Proteome of cultured human trabecular meshwork cells from non-glaucomatous donor eyes (1 to 545 of 5452)

The trabecular meshwork is a filter-like tissue in the angle of the eye through which most aqueous humor drains, and resistance to this outflow sets intraocular pressure, the main risk factor for glaucoma. Primary trabecular meshwork cells were grown from donor eyes without a history of glaucoma and confirmed by their ability to raise myocilin in response to dexamethasone. Cells at passage three were grown to confluence, kept serum-free for three days, then lysed whole and measured with tandem mass tags.

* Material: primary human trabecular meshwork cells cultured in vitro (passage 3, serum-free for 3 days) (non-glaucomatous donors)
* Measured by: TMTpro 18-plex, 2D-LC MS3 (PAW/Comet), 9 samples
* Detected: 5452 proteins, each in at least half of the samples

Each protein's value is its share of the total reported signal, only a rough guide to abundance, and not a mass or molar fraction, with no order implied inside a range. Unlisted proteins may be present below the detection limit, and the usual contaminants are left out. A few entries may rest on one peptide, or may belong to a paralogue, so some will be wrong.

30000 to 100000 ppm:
gene	protein name
VIM	Vimentin

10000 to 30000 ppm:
gene	protein
ACTB	Actin, cytoplasmic 1
AHNAK	Neuroblast differentiation-associated protein AHNAK
ANXA2	Annexin A2
ENO1	Alpha-enolase
FLNA	Filamin-A
GAPDH	Glyceraldehyde-3-phosphate dehydrogenase

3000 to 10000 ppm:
gene name	description
ACTA2	Actin, aortic smooth muscle
ACTN1	Alpha-actinin-1
ACTN4	Alpha-actinin-4
ATP5F1A	ATP synthase F(1) complex subunit alpha, mitochondrial
CLTC	Clathrin heavy chain 1
DYNC1H1	Cytoplasmic dynein 1 heavy chain 1
EEF1A1	Elongation factor 1-alpha 1
FLNB	Filamin-B
FLNC	Filamin-C
FN1	Fibronectin
H4C1	Histone H4
HSP90B1	Endoplasmin
HSPA5	Endoplasmic reticulum chaperone BiP
HSPA8	Heat shock cognate 71 kDa protein
HSPD1	60 kDa heat shock protein, mitochondrial
LDHA	L-lactate dehydrogenase A chain
LGALS1	Galectin-1
LMNA	Prelamin-A/C
MYH9	Myosin-9
MYOF	Myoferlin
P4HB	Protein disulfide-isomerase
PFN1	Profilin-1
PKM	Pyruvate kinase PKM
PLEC	Plectin
PRDX1	Peroxiredoxin-1
SERPINH1	Serpin H1
SPTAN1	Spectrin alpha chain, non-erythrocytic 1
TAGLN	Transgelin
TLN1	Talin-1
VCL	Vinculin

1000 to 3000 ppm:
gene name	description
ACLY	ATP-citrate synthase
ACTBL2	Beta-actin-like protein 2
ALCAM	CD166 antigen
ALDOA	Fructose-bisphosphate aldolase A
ANXA1	Annexin A1
ANXA5	Annexin A5
ANXA6	Annexin A6
ASPH	Aspartyl/asparaginyl beta-hydroxylase
ATP1A1	Sodium/potassium-transporting ATPase subunit alpha-1
ATP2A2	Sarcoplasmic/endoplasmic reticulum calcium ATPase 2
ATP5F1B	ATP synthase F(1) complex subunit beta, mitochondrial
CALD1	Caldesmon
CALR	Calreticulin
CANX	Calnexin
CAP1	Adenylyl cyclase-associated protein 1
CAV1	Caveolin-1
CAVIN1	Caveolae-associated protein 1
CCT3	T-complex protein 1 subunit gamma
CCT7	T-complex protein 1 subunit eta
CCT8	T-complex protein 1 subunit theta
CD44	CD44 antigen
CFL1	Cofilin-1
CKAP4	Cytoskeleton-associated protein 4
COPA	Coatomer subunit alpha
CS	Citrate synthase, mitochondrial
CTSD	Cathepsin D
DHX9	ATP-dependent RNA helicase A
DLD	Dihydrolipoyl dehydrogenase, mitochondrial
DSTN	Destrin
EEF1G	Elongation factor 1-gamma
EEF2	Elongation factor 2
EHD2	EH domain-containing protein 2
EIF5A	Eukaryotic translation initiation factor 5A-1
EPRS1	Bifunctional glutamate/proline--tRNA ligase
FASN	Fatty acid synthase
G6PD	Glucose-6-phosphate 1-dehydrogenase
GANAB	Neutral alpha-glucosidase AB
GLS	Glutaminase kidney isoform, mitochondrial
GLUD1	Glutamate dehydrogenase 1, mitochondrial
GOT2	Aspartate aminotransferase, mitochondrial
HADHA	Trifunctional enzyme subunit alpha, mitochondrial
HADHB	Trifunctional enzyme subunit beta, mitochondrial
HDLBP	Vigilin
HK1	Hexokinase-1
HNRNPA2B1	Heterogeneous nuclear ribonucleoproteins A2/B1
HNRNPC	Heterogeneous nuclear ribonucleoproteins C1/C2
HNRNPK	Heterogeneous nuclear ribonucleoprotein K
HNRNPU	Heterogeneous nuclear ribonucleoprotein U
HSP90AA1	Heat shock protein HSP 90-alpha
HSP90AB1	Heat shock protein HSP 90-beta
HSPA9	Stress-70 protein, mitochondrial
HSPB1	Heat shock protein beta-1
HSPE1	10 kDa heat shock protein, mitochondrial
HYOU1	Hypoxia up-regulated protein 1
ILF3	Interleukin enhancer-binding factor 3
IQGAP1	Ras GTPase-activating-like protein IQGAP1
ITGB1	Integrin beta-1
KTN1	Kinectin
LRP1	Prolow-density lipoprotein receptor-related protein 1
LRPPRC	Leucine-rich PPR motif-containing protein, mitochondrial
MACF1	Microtubule-actin cross-linking factor 1, isoforms 1/2/3/4/5
MAP1B	Microtubule-associated protein 1B
MAP4	Microtubule-associated protein 4
MDH2	Malate dehydrogenase, mitochondrial
MSN	Moesin
MVP	Major vault protein
MYH10	Myosin-10
MYL6	Myosin light polypeptide 6
MYO1C	Unconventional myosin-Ic
NCL	Nucleolin
NPM1	Nucleophosmin
NQO1	NAD(P)H dehydrogenase [quinone] 1
NT5E	5'-nucleotidase
PDIA3	Protein disulfide-isomerase A3
PDIA4	Protein disulfide-isomerase A4
PGAM1	Phosphoglycerate mutase 1
PGD	6-phosphogluconate dehydrogenase, decarboxylating
PGK1	Phosphoglycerate kinase 1
PHB2	Prohibitin-2
PLS3	Plastin-3
PPIA	Peptidyl-prolyl cis-trans isomerase A
PPIB	Peptidyl-prolyl cis-trans isomerase B
PRKDC	DNA-dependent protein kinase catalytic subunit
PYGB	Glycogen phosphorylase, brain form
RAB7A	Ras-related protein Rab-7a
RPL10A	Large ribosomal subunit protein uL1
RPL18A	Large ribosomal subunit protein eL20
RPL3	Large ribosomal subunit protein uL3
RPL7	Large ribosomal subunit protein uL30
RPL7A	Large ribosomal subunit protein eL8
RPLP0	Large ribosomal subunit protein uL10
RPN1	Dolichyl-diphosphooligosaccharide--protein glycosyltransferase subunit 1
RPS13	Small ribosomal subunit protein uS15
RPS2	Small ribosomal subunit protein uS5
RPS27A	Ubiquitin-ribosomal protein eS31 fusion protein
RPS3	Small ribosomal subunit protein uS3
RPS3A	Small ribosomal subunit protein eS1
RPS7	Small ribosomal subunit protein eS7
RRBP1	Ribosome-binding protein 1
RTN4	Reticulon-4
SCP2	Sterol carrier protein 2
SLC25A3	Solute carrier family 25 member 3
SND1	Staphylococcal nuclease domain-containing protein 1
SPTBN1	Spectrin beta chain, non-erythrocytic 1
SQOR	Sulfide:quinone oxidoreductase, mitochondrial
TAGLN2	Transgelin-2
TALDO1	Transaldolase
TKT	Transketolase
TPI1	Triosephosphate isomerase
TUBB	Tubulin beta chain
TUFM	Elongation factor Tu, mitochondrial
TXNRD1	Thioredoxin reductase 1, cytoplasmic
UBA1	Ubiquitin-like modifier-activating enzyme 1
UTRN	Utrophin
VAT1	Synaptic vesicle membrane protein VAT-1 homolog
VCP	Transitional endoplasmic reticulum ATPase
VDAC1	Non-selective voltage-gated ion channel VDAC1
VDAC2	Non-selective voltage-gated ion channel VDAC2
XRCC5	X-ray repair cross-complementing protein 5

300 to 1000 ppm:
gene name	description
AARS1	Alanine--tRNA ligase, cytoplasmic
ACADM	Medium-chain specific acyl-CoA dehydrogenase, mitochondrial
ACADVL	Very long-chain specific acyl-CoA dehydrogenase, mitochondrial
ACAT1	Acetyl-CoA acetyltransferase, mitochondrial
ACO2	Aconitate hydratase, mitochondrial
ACOT9	Acyl-coenzyme A thioesterase 9, mitochondrial
ACSL1	Long-chain-fatty-acid--CoA ligase 1
ACSL4	Long-chain-fatty-acid--CoA ligase 4
ACTR2	Actin-related protein 2
ACTR3	Actin-related protein 3
ADH5	Alcohol dehydrogenase class-3
AFG3L2	Mitochondrial inner membrane m-AAA protease component AFG3L2
AHNAK2	Protein AHNAK2
AK3	GTP:AMP phosphotransferase AK3, mitochondrial
AKAP12	A-kinase anchor protein 12
AKR1B1	Aldo-keto reductase family 1 member B1
AKR1B10	Aldo-keto reductase family 1 member B10
ALDH18A1	Delta-1-pyrroline-5-carboxylate synthase
ALDH1B1	Aldehyde dehydrogenase X, mitochondrial
ALDH2	Aldehyde dehydrogenase, mitochondrial
ALDH7A1	Alpha-aminoadipic semialdehyde dehydrogenase
ALDH9A1	4-trimethylaminobutyraldehyde dehydrogenase
ANXA11	Annexin A11
AP2A1	AP-2 complex subunit alpha-1
AP2B1	AP-2 complex subunit beta
AP2M1	AP-2 complex subunit mu
APEX1	DNA repair nuclease/redox regulator APEX1
APMAP	Adipocyte plasma membrane-associated protein
APOL2	Apolipoprotein L2
ARCN1	Coatomer subunit delta
ARF4	ADP-ribosylation factor 4
ARPC2	Actin-related protein 2/3 complex subunit 2
ARPC4	Actin-related protein 2/3 complex subunit 4
ATL3	Atlastin-3
ATP1B3	Sodium/potassium-transporting ATPase subunit beta-3
ATP2B4	Plasma membrane calcium-transporting ATPase 4
ATP5F1C	ATP synthase F(1) complex subunit gamma, mitochondrial
ATP5PB	ATP synthase peripheral stalk subunit b, mitochondrial
ATP5PD	ATP synthase peripheral stalk subunit d, mitochondrial
ATP5PO	ATP synthase peripheral stalk subunit OSCP, mitochondrial
ATP6V1C1	V-type proton ATPase subunit C 1
ATP6V1E1	V-type proton ATPase subunit E 1
AZGP1	Zinc-alpha-2-glycoprotein
BCAP31	B-cell receptor-associated protein 31
BZW1	eIF5-mimic protein 2
CALU	Calumenin
CAMK2D	Calcium/calmodulin-dependent protein kinase type II subunit delta
CAND1	Cullin-associated NEDD8-dissociated protein 1
CAPN1	Calpain-1 catalytic subunit
CAPN2	Calpain-2 catalytic subunit
CAPRIN1	Caprin-1
CAPZB	F-actin-capping protein subunit beta
CAVIN3	Caveolae-associated protein 3
CCT2	T-complex protein 1 subunit beta
CCT4	T-complex protein 1 subunit delta
CCT5	T-complex protein 1 subunit epsilon
CCT6A	T-complex protein 1 subunit zeta
CD151	CD151 antigen
CD59	CD59 glycoprotein
CD63	CD63 antigen
CDC42	Cell division control protein 42 homolog
CKAP5	Cytoskeleton-associated protein 5
CLIC4	Chloride intracellular channel protein 4
CNN1	Calponin-1
CNN2	Calponin-2
CNN3	Calponin-3
COL12A1	Collagen alpha-1(XII) chain
COL6A3	Collagen alpha-3(VI) chain
COMT	Catechol O-methyltransferase
COPB1	Coatomer subunit beta
COPB2	Coatomer subunit beta'
COPG1	Coatomer subunit gamma-1
CORO1C	Coronin-1C
COX4I1	Cytochrome c oxidase subunit 4 isoform 1, mitochondrial
CRTAP	Cartilage-associated protein
CSRP1	Cysteine and glycine-rich protein 1
CTNNA1	Catenin alpha-1
CTNNB1	Catenin beta-1
CTSA	Lysosomal protective protein
CTSB	Cathepsin B
CTTN	Src substrate cortactin
CYB5R1	NADH-cytochrome b5 reductase 1
CYB5R3	NADH-cytochrome b5 reductase 3
DBN1	Drebrin
DCTN2	Dynactin subunit 2
DDB1	DNA damage-binding protein 1
DDOST	Dolichyl-diphosphooligosaccharide--protein glycosyltransferase 48 kDa subunit
DDX1	ATP-dependent RNA helicase DDX1
DDX3X	ATP-dependent RNA helicase DDX3X
DDX5	Probable ATP-dependent RNA helicase DDX5
DECR1	2,4-dienoyl-CoA reductase [(3E)-enoyl-CoA-producing], mitochondrial
DHX15	ATP-dependent RNA helicase DHX15
DLST	Dihydrolipoyllysine-residue succinyltransferase component of 2-oxoglutarate dehydrogenase complex, mitochondrial
DPP4	Dipeptidyl peptidase 4
DPYSL2	Dihydropyrimidinase-related protein 2
DPYSL3	Dihydropyrimidinase-related protein 3
DST	Dystonin
ECHS1	Enoyl-CoA hydratase, mitochondrial
EDIL3	EGF-like repeat and discoidin I-like domain-containing protein 3
EEA1	Early endosome antigen 1
EEF1B2	Elongation factor 1-beta
EEF1D	Elongation factor 1-delta
EIF3A	Eukaryotic translation initiation factor 3 subunit A
EIF4A1	Eukaryotic initiation factor 4A-I
EIF4G1	Eukaryotic translation initiation factor 4 gamma 1
EPB41L2	Band 4.1-like protein 2
EPHX1	Epoxide hydrolase 1
ERLIN2	Erlin-2
ERO1A	ERO1-like protein alpha
ERP29	Endoplasmic reticulum resident protein 29
ERP44	Endoplasmic reticulum resident protein 44
ESYT1	Extended synaptotagmin-1
ETF1	Eukaryotic peptide chain release factor subunit 1
ETFA	Electron transfer flavoprotein subunit alpha, mitochondrial
ETFB	Electron transfer flavoprotein subunit beta
FAP	Prolyl endopeptidase FAP
FERMT2	Fermitin family homolog 2
FH	Fumarate hydratase, mitochondrial
FHL1	Four and a half LIM domains protein 1
FHL2	Four and a half LIM domains protein 2
FKBP10	Peptidyl-prolyl cis-trans isomerase FKBP10
FKBP9	Peptidyl-prolyl cis-trans isomerase FKBP9
FSCN1	Fascin
GARS1	Glycine--tRNA ligase
GBA1	Lysosomal acid glucosylceramidase
GCN1	Stalled ribosome sensor GCN1
GDI2	Rab GDP dissociation inhibitor beta
GLB1	Beta-galactosidase
GLG1	Golgi apparatus protein 1
GNB1	Guanine nucleotide-binding protein G(I)/G(S)/G(T) subunit beta-1
GNS	N-acetylglucosamine-6-sulfatase
GPD2	Glycerol-3-phosphate dehydrogenase, mitochondrial
GPI	Glucose-6-phosphate isomerase
GPNMB	Transmembrane glycoprotein NMB
GSN	Gelsolin
GSTK1	Glutathione S-transferase kappa 1
GSTO1	Glutathione S-transferase omega-1
GSTP1	Glutathione S-transferase P
H1-5	Histone H1.5
H2AC20	Histone H2A type 2-C
H2BC12	Histone H2B type 1-K
HEXB	Beta-hexosaminidase subunit beta
HMGA1	High mobility group protein HMG-I/HMG-Y
HNRNPA1	Heterogeneous nuclear ribonucleoprotein A1
HNRNPA3	Heterogeneous nuclear ribonucleoprotein A3
HNRNPD	Heterogeneous nuclear ribonucleoprotein D0
HNRNPL	Heterogeneous nuclear ribonucleoprotein L
HNRNPM	Heterogeneous nuclear ribonucleoprotein M
HNRNPR	Heterogeneous nuclear ribonucleoprotein R
HNRNPUL2	Heterogeneous nuclear ribonucleoprotein U-like protein 2
HSD17B12	Very-long-chain 3-oxoacyl-CoA reductase
HSD17B4	Peroxisomal multifunctional enzyme type 2
HSPA1A	Heat shock 70 kDa protein 1A
HSPA4	Heat shock 70 kDa protein 4
HSPG2	Basement membrane-specific heparan sulfate proteoglycan core protein
HTRA1	Serine protease HTRA1
IARS1	Isoleucine--tRNA ligase, cytoplasmic
IARS2	Isoleucine--tRNA ligase, mitochondrial
IDH1	Isocitrate dehydrogenase [NADP] cytoplasmic
IDH2	Isocitrate dehydrogenase [NADP], mitochondrial
IGF2R	Cation-independent mannose-6-phosphate receptor
IGFBP7	Insulin-like growth factor-binding protein 7
IKBIP	Inhibitor of nuclear factor kappa-B kinase-interacting protein
ILF2	Interleukin enhancer-binding factor 2
ILK	Scaffold protein ILK
IMMT	MICOS complex subunit MIC60
INF2	Inverted formin-2
IPO5	Importin-5
ITGA3	Integrin alpha-3
ITGAV	Integrin alpha-V
IVD	Isovaleryl-CoA dehydrogenase, mitochondrial
KIF5B	Kinesin-1 heavy chain
KPNB1	Importin subunit beta-1
KRT18	Keratin, type I cytoskeletal 18
KRT7	Keratin, type II cytoskeletal 7
LAMB1	Laminin subunit beta-1
LAMC1	Laminin subunit gamma-1
LAMP1	Lysosome-associated membrane glycoprotein 1
LAP3	Cytosol aminopeptidase
LARS1	Leucine--tRNA ligase, cytoplasmic
LASP1	LIM and SH3 domain protein 1
LDHB	L-lactate dehydrogenase B chain
LGALS3	Galectin-3
LIMA1	LIM domain and actin-binding protein 1
LMAN2	Vesicular integral-membrane protein VIP36
LMNB1	Lamin-B1
LMNB2	Lamin-B2
LMO7	LIM domain only protein 7
LMOD1	Leiomodin-1
LRPAP1	Alpha-2-macroglobulin receptor-associated protein
LRRC59	Leucine-rich repeat-containing protein 59
LYZ	Lysozyme C
MANF	Mesencephalic astrocyte-derived neurotrophic factor
MATR3	Matrin-3
MCAM	Cell surface glycoprotein MUC18
MDH1	Malate dehydrogenase, cytoplasmic
MFGE8	Lactadherin
MME	Neprilysin
MMP14	Matrix metalloproteinase-14
MTDH	Protein LYRIC
MTHFD1	C-1-tetrahydrofolate synthase, cytoplasmic
MYLK	Myosin light chain kinase, smooth muscle
MYO1B	Unconventional myosin-Ib
NAMPT	Nicotinamide phosphoribosyltransferase
NARS1	Asparagine--tRNA ligase, cytoplasmic
NCEH1	Neutral cholesterol ester hydrolase 1
NCKAP1	Nck-associated protein 1
NES	Nestin
NME2	Nucleoside diphosphate kinase B
NNT	NAD(P) transhydrogenase, mitochondrial
NONO	Non-POU domain-containing octamer-binding protein
NPC2	NPC intracellular cholesterol transporter 2
NPEPPS	Puromycin-sensitive aminopeptidase
NSF	Vesicle-fusing ATPase
NUMA1	Nuclear mitotic apparatus protein 1
OGDH	2-oxoglutarate dehydrogenase complex component E1
OXCT1	Succinyl-CoA:3-ketoacid coenzyme A transferase 1, mitochondrial
P4HA1	Prolyl 4-hydroxylase subunit alpha-1
PA2G4	Proliferation-associated protein 2G4
PABPC1	Polyadenylate-binding protein 1
PALLD	Palladin
PAPSS2	Bifunctional 3'-phosphoadenosine 5'-phosphosulfate synthase 2
PARK7	Parkinson disease protein 7
PARP1	Poly [ADP-ribose] polymerase 1
PCYOX1	Prenylcysteine oxidase 1
PDCD6IP	Programmed cell death 6-interacting protein
PDHA1	Pyruvate dehydrogenase E1 component subunit alpha, somatic form, mitochondrial
PDIA6	Protein disulfide-isomerase A6
PDLIM5	PDZ and LIM domain protein 5
PDLIM7	PDZ and LIM domain protein 7
PFKP	ATP-dependent 6-phosphofructokinase, platelet type
PHB1	Prohibitin 1
PITRM1	Presequence protease, mitochondrial
PLIN3	Perilipin-3
PLOD2	Procollagen-lysine,2-oxoglutarate 5-dioxygenase 2
PPA1	Inorganic pyrophosphatase
PPA2	Inorganic pyrophosphatase 2, mitochondrial
PPP1R12A	Protein phosphatase 1 regulatory subunit 12A
PPP2R1A	Serine/threonine-protein phosphatase 2A 65 kDa regulatory subunit A alpha isoform
PRDX2	Peroxiredoxin-2
PRDX3	Thioredoxin-dependent peroxide reductase, mitochondrial
PRDX4	Peroxiredoxin-4
PRDX5	Peroxiredoxin-5, mitochondrial
PRDX6	Peroxiredoxin-6
PRKAR1A	cAMP-dependent protein kinase type I-alpha regulatory subunit
PRKCSH	Glucosidase 2 subunit beta
PRMT1	Protein arginine N-methyltransferase 1
PRPF8	Pre-mRNA-processing-splicing factor 8
PSAP	Prosaposin
PSMA1	Proteasome subunit alpha type-1
PSMA4	Proteasome subunit alpha type-4
PSMC1	26S proteasome regulatory subunit 4
PSMC2	26S proteasome regulatory subunit 7
PSMC3	26S proteasome regulatory subunit 6A
PSMC4	26S proteasome regulatory subunit 6B
PSMC5	26S proteasome regulatory subunit 8
PSMC6	26S proteasome regulatory subunit 10B
PSMD1	26S proteasome non-ATPase regulatory subunit 1
PSMD11	26S proteasome non-ATPase regulatory subunit 11
PSMD13	26S proteasome non-ATPase regulatory subunit 13
PSMD2	26S proteasome non-ATPase regulatory subunit 2
PSMD3	26S proteasome non-ATPase regulatory subunit 3
PTGR1	Prostaglandin reductase 1
RAB10	Ras-related protein Rab-10
RAB1A	Ras-related protein Rab-1A
RAC1	Ras-related C3 botulinum toxin substrate 1
RACK1	Small ribosomal subunit protein RACK1
RAI14	Ankycorbin
RALY	RNA-binding protein Raly
RAN	GTP-binding nuclear protein Ran
RANBP2	E3 SUMO-protein ligase RanBP2
RARS1	Arginine--tRNA ligase, cytoplasmic
RCN1	Reticulocalbin-1
RECQL	ATP-dependent DNA helicase Q1
RNH1	Ribonuclease inhibitor
RPL10	Large ribosomal subunit protein uL16
RPL11	Large ribosomal subunit protein uL5
RPL12	Large ribosomal subunit protein uL11
RPL13A	Large ribosomal subunit protein uL13
RPL14	Large ribosomal subunit protein eL14
RPL15	Large ribosomal subunit protein eL15
RPL17	Large ribosomal subunit protein uL22
RPL19	Large ribosomal subunit protein eL19
RPL21	Large ribosomal subunit protein eL21
RPL22	Large ribosomal subunit protein eL22
RPL23	Large ribosomal subunit protein uL14
RPL23A	Large ribosomal subunit protein uL23
RPL24	Large ribosomal subunit protein eL24
RPL26	Large ribosomal subunit protein uL24
RPL27	Large ribosomal subunit protein eL27
RPL28	Large ribosomal subunit protein eL28
RPL31	Large ribosomal subunit protein eL31
RPL35A	Large ribosomal subunit protein eL33
RPL36A	Large ribosomal subunit protein eL42
RPL4	Large ribosomal subunit protein uL4
RPL5	Large ribosomal subunit protein uL18
RPL6	Large ribosomal subunit protein eL6
RPL8	Large ribosomal subunit protein uL2
RPL9	Large ribosomal subunit protein uL6
RPN2	Dolichyl-diphosphooligosaccharide--protein glycosyltransferase subunit 2
RPS10	Small ribosomal subunit protein eS10
RPS11	Small ribosomal subunit protein uS17
RPS15A	Small ribosomal subunit protein uS8
RPS16	Small ribosomal subunit protein uS9
RPS17	Small ribosomal subunit protein eS17
RPS18	Small ribosomal subunit protein uS13
RPS19	Small ribosomal subunit protein eS19
RPS20	Small ribosomal subunit protein uS10
RPS23	Small ribosomal subunit protein uS12
RPS24	Small ribosomal subunit protein eS24
RPS4X	Small ribosomal subunit protein eS4, X isoform
RPS5	Small ribosomal subunit protein uS7
RPS6	Small ribosomal subunit protein eS6
RPS8	Small ribosomal subunit protein eS8
RPS9	Small ribosomal subunit protein uS4
RPSA	Small ribosomal subunit protein uS2
RTCB	RNA-splicing ligase RtcB homolog
SCARB2	Lysosome membrane protein 2
SDHA	Succinate dehydrogenase [ubiquinone] flavoprotein subunit, mitochondrial
SEC23A	Protein transport protein Sec23A
SEC31A	Protein transport protein Sec31A
SEC61A1	Protein transport protein Sec61 subunit alpha isoform 1
SEPTIN2	Septin-2
SEPTIN7	Septin-7
SEPTIN9	Septin-9
SF3B1	Splicing factor 3B subunit 1
SF3B3	Splicing factor 3B subunit 3
SFPQ	Splicing factor, proline- and glutamine-rich
SHMT2	Serine hydroxymethyltransferase, mitochondrial
SLC25A1	Tricarboxylate transport protein, mitochondrial
SLC25A5	ADP/ATP translocase 2
SLC25A6	ADP/ATP translocase 3
SNRNP200	U5 small nuclear ribonucleoprotein 200 kDa helicase
SNTB2	Beta-2-syntrophin
SOD1	Superoxide dismutase [Cu-Zn]
SOD2	Superoxide dismutase [Mn], mitochondrial
SRP72	Signal recognition particle subunit SRP72
SRSF1	Serine/arginine-rich splicing factor 1
SSB	Lupus La protein
STIP1	Stress-induced-phosphoprotein 1
STK10	Serine/threonine-protein kinase 10
STOM	Stomatin
STRAP	Serine-threonine kinase receptor-associated protein
STT3A	Dolichyl-diphosphooligosaccharide--protein glycosyltransferase subunit STT3A
SUCLG2	Succinate--CoA ligase [GDP-forming] subunit beta, mitochondrial
SYNCRIP	Heterogeneous nuclear ribonucleoprotein Q
SYNPO2	Synaptopodin-2
TCP1	T-complex protein 1 subunit alpha
TES	Testin
TFRC	Transferrin receptor protein 1
TGM2	Protein-glutamine gamma-glutamyltransferase 2
TMED10	Transmembrane emp24 domain-containing protein 10
TMED2	Transmembrane emp24 domain-containing protein 2
TMED9	Transmembrane emp24 domain-containing protein 9
TNS1	Tensin-1
TOMM70	Mitochondrial import receptor subunit TOM70
TPM1	Tropomyosin alpha-1 chain
TPM2	Tropomyosin beta chain
TPM4	Tropomyosin alpha-4 chain
TPP2	Tripeptidyl-peptidase 2
TPR	Nucleoprotein TPR
TPT1	Translationally-controlled tumor protein
TRAM1	Translocating chain-associated membrane protein 1
TRAP1	Heat shock protein 75 kDa, mitochondrial
TRIM28	Transcription intermediary factor 1-beta
TUBA4A	Tubulin alpha-4A chain
TXN	Thioredoxin
TXNDC5	Thioredoxin domain-containing protein 5
UACA	Uveal autoantigen with coiled-coil domains and ankyrin repeats
UBR4	E3 ubiquitin-protein ligase UBR4
UCHL1	Ubiquitin carboxyl-terminal hydrolase isozyme L1
UFL1	E3 UFM1-protein ligase 1
UGDH	UDP-glucose 6-dehydrogenase
UGGT1	UDP-glucose:glycoprotein glucosyltransferase 1
UGP2	UTP--glucose-1-phosphate uridylyltransferase
UQCRC1	Cytochrome b-c1 complex subunit 1, mitochondrial
UQCRC2	Cytochrome b-c1 complex subunit 2, mitochondrial
VAPA	Vesicle-associated membrane protein-associated protein A
VARS1	Valine--tRNA ligase
VDAC3	Non-selective voltage-gated ion channel VDAC3
WDR1	WD repeat-containing protein 1
XPO1	Exportin-1
XRCC6	X-ray repair cross-complementing protein 6
YARS1	Tyrosine--tRNA ligase, cytoplasmic
YWHAB	14-3-3 protein beta/alpha
YWHAE	14-3-3 protein epsilon
YWHAZ	14-3-3 protein zeta/delta
ZMPSTE24	CAAX prenyl protease 1 homolog
ZYX	Zyxin

Vimentin leads the list, followed by actin, filamins, myosin-9 and other cytoskeletal proteins, and smooth muscle actin and transgelin rank high, consistent with the contractile, myofibroblast-like character of trabecular meshwork cells. Fibronectin, the collagen chaperone serpin H1 and the folding enzymes protein disulfide-isomerase and cyclophilin B also rank high, reflecting active extracellular matrix production. Caveolin-1, abundant in trabecular meshwork, is near the top as well.